== Allantoic acid ==

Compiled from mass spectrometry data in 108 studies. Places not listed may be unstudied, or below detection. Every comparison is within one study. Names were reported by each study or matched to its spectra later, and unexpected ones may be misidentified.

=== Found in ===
  blood serum (Mus musculus)  13 studies
  blood plasma (Homo sapiens)  10 studies
  liver (Mus musculus)  10 studies
  blood plasma (Mus musculus)  8 studies
  urine (Homo sapiens)  3 studies
  kidney (Mus musculus)  3 studies
  bone marrow-derived macrophages (Mus musculus)  3 studies
  heart (Mus musculus)  3 studies
  liver (Rattus norvegicus)  3 studies
  skeletal muscle (Bos taurus)  2 studies
  blood serum (Homo sapiens)  2 studies
  lung (Mus musculus)  2 studies
  spleen (Mus musculus)  2 studies
  blood plasma (Rattus norvegicus)  2 studies
  cultured cells (Saccharomyces cerevisiae)  2 studies
  whole plant (Arabidopsis thaliana)  1 study
  inflorescence (Arabidopsis thaliana)  1 study
  leaf (Arabidopsis thaliana)  1 study
  root (Arabidopsis thaliana)  1 study
  edible part (Beta vulgaris)  1 study
  blood serum (Bos indicus)  1 study
  blood plasma (Bos taurus)  1 study
  uterine fluid (Bos taurus)  1 study
  duodenum (Canis lupus familiaris)  1 study
  ileum (Canis lupus familiaris)  1 study
  colon (Canis lupus familiaris)  1 study
  rectum (Canis lupus familiaris)  1 study
  larva (Danio rerio)  1 study
  whole body (Drosophila melanogaster)  1 study
  head (Drosophila melanogaster)  1 study
  feces (Felis catus)  1 study
  latex (Hevea brasiliensis)  1 study
  K562 cells (Homo sapiens)  1 study
  fibroblasts (Homo sapiens)  1 study
  NCI/ADR-RES cells (Homo sapiens)  1 study
  induced neurons (Homo sapiens)  1 study
  feces (Homo sapiens)  1 study
  cerebrospinal fluid (Homo sapiens)  1 study
  U2OS cells (Homo sapiens)  1 study
  MDA-MB-453 cells (Homo sapiens)  1 study
  MIA PaCa-2 cells (Homo sapiens)  1 study
  blood (Homo sapiens)  1 study
  A-498 cells (Homo sapiens)  1 study
  UMRC-2 cells (Homo sapiens)  1 study
  UMRC-6 cells (Homo sapiens)  1 study
  red blood cells (Homo sapiens)  1 study
  MDS-L cells (Homo sapiens)  1 study
  edible part (Lactuca sativa)  1 study
  blood plasma (Mirounga angustirostris)  1 study
  gut (Mus musculus)  1 study
  bone marrow (Mus musculus)  1 study
  blood serum (Mus musculus with Pseudomonas aeruginosa)  1 study
  small intestine contents (Mus musculus)  1 study
  cecal contents (Mus musculus with Clostridium sporogenes)  1 study
  feces (Mus musculus with Clostridium sporogenes)  1 study
  urine (Mus musculus)  1 study
  skeletal muscle (Mus musculus)  1 study
  soft tissue sarcoma (Mus musculus)  1 study
  cecal contents (Mus musculus with Bacteroides thetaiotaomicron with Clostridium sporogenes with Escherichia coli)  1 study
  cecal contents (Mus musculus with Bacteroides thetaiotaomicron with Clostridium sporogenes with Escherichia coli with Clostridioides difficile)  1 study
  urine (Mus musculus with Anaerostipes sp.)  1 study
  urine (Mus musculus with Citrobacter portucalensis)  1 study
  macrophages (Mus musculus)  1 study
  macrophages (Mus musculus with Homo sapiens)  1 study
  stress erythroid progenitors (Mus musculus)  1 study
  red blood cells (Mus musculus)  1 study
  feces (Mus musculus)  1 study
  duodenum (Mus musculus)  1 study
  brain (Mus musculus)  1 study
  colon (Mus musculus)  1 study
  skeletal muscle (tibialis anterior) (Mus musculus)  1 study
  skeletal muscle (upper arm) (Mus musculus)  1 study
  cecum (Mus musculus with Escherichia coli)  1 study
  hematopoietic stem and progenitor cells (Mus musculus)  1 study
  cecum (Mus musculus)  1 study
  cecum (Mus musculus with microbial community)  1 study
  blood CD8+ T cells (Mus musculus)  1 study
  hippocampus (Mus musculus)  1 study
  spleen macrophages (Mus musculus)  1 study
  liver macrophages (Mus musculus)  1 study
  cecal contents (Mus musculus)  1 study
  bone marrow-derived macrophages (Mus musculus with Escherichia coli)  1 study
  extensor digitorum longus muscle (Mus musculus)  1 study
  soleus muscle (Mus musculus)  1 study
  edible part (Ocimum basilicum)  1 study
  edible part (Phaseolus vulgaris)  1 study
  leaf (Piper methysticum)  1 study
  stem (Piper methysticum)  1 study
  several tissues (Pterocarpus macrocarpus)  1 study
  duodenum (Rattus norvegicus)  1 study
  ileum (Rattus norvegicus)  1 study
  heart (Rattus norvegicus)  1 study
  blood serum (Rattus norvegicus)  1 study
  esophageal epithelium (Rattus norvegicus)  1 study
  cerebral cortex (Rattus norvegicus)  1 study
  edible part (Spinacia oleracea)  1 study
  midgut contents (Spodoptera frugiperda)  1 study
  gut (microbial community with Mus musculus)  1 study
  small intestine contents (microbial community with Mus musculus)  1 study
  feces (microbial community with Canis lupus familiaris)  1 study
  small intestine lumen (microbial community with Homo sapiens)  1 study
  lake water column (microbial community)  1 study

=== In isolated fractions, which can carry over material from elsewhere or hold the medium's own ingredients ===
  root exudate (Avena barbata)  1 study
  culture medium (Homo sapiens)  1 study

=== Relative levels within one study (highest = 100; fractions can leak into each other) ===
  Canis lupus familiaris: ileum 100, duodenum 32, colon 27, rectum 21

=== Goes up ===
  breast cancer vs healthy control — blood plasma of adult women — 1.7-fold (n=30)
  16 h fast vs fed, SIRT1 overexpression — serum of 15-month-old male mice — 1.7-fold (n=7)
  4 h fast vs fed, SIRT1 overexpression — serum of 15-month-old male mice — 1.7-fold (n=7)
  4 h fast vs fed, SIRT6 overexpression — serum of 15-month-old male mice — 2.4-fold (n=6)
  STZ plus high-fat diet (STAM) vs control at 10 weeks of age — serum of male C57BL/6 STAM-model mice at 10 weeks of age — 1.5-fold (n=5)
  live E. coli (18 h) vs untreated, wild type — bone marrow-derived macrophages differentiated in culture from mice — 3.8-fold (n=3)
  heat-killed E. coli (18 h) vs untreated, wild type — bone marrow-derived macrophages differentiated in culture from mice — 2-fold (n=3)
  streptomycin treatment vs untreated — cecal contents of adult C57BL/6 mice — quantified only in Cecum streptomycin (n=4)
  wild-type C. difficile R20291 infection vs uninfected — cecal contents of gnotobiotic Swiss Webster mice colonized with B. thetaiotaomicron, C. sporogenes and E. coli — 3.5-fold (n=4)
  wild-type vs toxin-deficient C. difficile R20291 infection — cecal contents of gnotobiotic Swiss Webster mice colonized with B. thetaiotaomicron, C. sporogenes and E. coli — 4-fold (n=5)
  amoxicillin vs vehicle — luminal contents of the cecum of C57BL/6 mice — 11-fold (n=6)
  fiber-rich vs fiber-free diet, both germ-free — cecal contents of germ-free BALB/c mice — 2.9-fold (n=4)
  fiber-rich vs fiber-free diet, both colonized with 14SM — cecal contents of BALB/c mice colonized with a 14-member synthetic human gut microbiota — 1.8-fold (n=4)
  amoxicillin vs vehicle — luminal contents of the colon of C57BL/6 mice — 6.7-fold (n=5)
  4 h after SAM withdrawal vs 0 h — SAM1 SAM2 double-knockout Saccharomyces cerevisiae cells (CEN.PK) — 2.4-fold (n=3)
  6 h after SAM withdrawal vs 0 h — SAM1 SAM2 double-knockout Saccharomyces cerevisiae cells (CEN.PK) — 2.7-fold (n=3)
  clindamycin with placebo (days 26-28) vs baseline — feces of healthy adult domestic shorthair cats — 13-fold (n=8)
  clindamycin with synbiotic (days 26-28) vs baseline — feces of healthy adult domestic shorthair cats — 4.7-fold (n=8)
  iron dextran infusion vs saline infusion — feces of mice — 2-fold (n=27)
  iron dextran infusion vs saline infusion, without irradiation — liver of adult mice — 2.1-fold (n=4)
  9 Gy irradiation vs not irradiated, after saline infusion — red blood cells of mice — 2-fold (n=4)
  10 Gy irradiation vs not irradiated, after saline infusion — red blood cells of mice — 2.3-fold (n=4)
  10 Gy irradiation vs not irradiated, after iron dextran infusion — red blood cells of mice — 1.6-fold (n=5)
  9 Gy irradiation vs not irradiated, both saline-infused — spleen of mice — 2.1-fold (n=4)
  10 Gy irradiation vs not irradiated, both saline-infused — spleen of mice — 1.9-fold (n=4)
  11 Gy irradiation vs not irradiated, both saline-infused — spleen of mice — 1.7-fold (n=4)
  9 Gy irradiation vs not irradiated, both iron-infused — spleen of mice — 1.6-fold (n=5)
  HbbTh3/+ beta-thalassemia model vs wild type — spleen of aged C57BL/6 mice — 1.6-fold (n=9)

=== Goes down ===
  cows with metritis vs cows without metritis, at metritis diagnosis — blood plasma of Holstein dairy cows — 1.6-fold (n=52)
  heat-killed vs live E. coli (18 h), wild type — bone marrow-derived macrophages differentiated in culture from mice — 1.9-fold (n=7)
  15 h methionine removal vs 0 h (methionine-supplemented) — met6 knockout Saccharomyces cerevisiae CEN.PK cells — 2.3-fold (n=3)
  beta-thalassemia model vs wild type — liver of aged mice vs liver of aged C57BL/6 mice — 1.7-fold (n=9)
  SLC1A1 knockout vs non-targeting control guide — human UMRC-6 clear cell renal carcinoma cells expressing CRISPR guides — 1.6-fold (n=3)